RpS17 Small ribosomal subunit protein eS17 in Anopheles gambiae

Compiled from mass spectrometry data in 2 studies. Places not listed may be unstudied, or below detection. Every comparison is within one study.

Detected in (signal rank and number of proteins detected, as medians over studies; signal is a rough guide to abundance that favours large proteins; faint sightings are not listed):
salivary gland (Anopheles gambiae with Plasmodium berghei): #79 of 3000 (1 study)
salivary gland: #95 of 2600 (1 study)
Ag55 cells (Anopheles gambiae with Autographa californica multiple nucleopolyhedrovirus): #130 of 1300 (1 study)